Proteasome subunit beta (5567581) in Aedes aegypti

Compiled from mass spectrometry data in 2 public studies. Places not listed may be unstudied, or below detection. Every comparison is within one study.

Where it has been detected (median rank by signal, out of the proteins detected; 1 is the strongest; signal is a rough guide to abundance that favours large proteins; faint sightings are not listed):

- Aag-2 cells (Aedes aegypti with Chikungunya virus) — no. 300 of 1300 (1 study)
- Aag-2 cells — no. 330 of 1400 (1 study)
- embryo (Aedes aegypti with Wolbachia pipientis) — no. 430 of 1000 (1 study)
- testis (Aedes aegypti with Wolbachia pipientis) — no. 1300 of 2400 (1 study)